== Drosophila melanogaster Serine/threonine-protein kinase CG17528 (CG17528) [Q7PLI7] ==

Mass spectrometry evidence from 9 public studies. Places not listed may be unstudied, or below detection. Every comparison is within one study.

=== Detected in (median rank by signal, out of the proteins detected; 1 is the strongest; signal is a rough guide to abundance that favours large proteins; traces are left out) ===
• S2R+ cells [#990 of 4200 (1 study)]
• prepupa [#3100 of 6900 (1 study)]
• testis [#2900 of 5700 (1 study)]
• head [#2900 of 5300 (3 studies, 2500 to 3300)]
• larva [#3200 of 5000 (1 study)]

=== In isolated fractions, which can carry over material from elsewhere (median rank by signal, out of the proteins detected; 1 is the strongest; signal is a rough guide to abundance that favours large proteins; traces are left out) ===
• S2 cells, lipid droplets [#530 of 4100 (1 study)]
• L2-4 cells, final pellet [#770 of 3300 (1 study)]

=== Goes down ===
• P. entomophila infection (16 h) vs uninfected, in dissected guts of adult male Drosophila melanogaster: 1.8x (n=5)
• P. entomophila infection (16 h) vs uninfected, in dissected guts of adult female Drosophila melanogaster: 2.1x (n=5)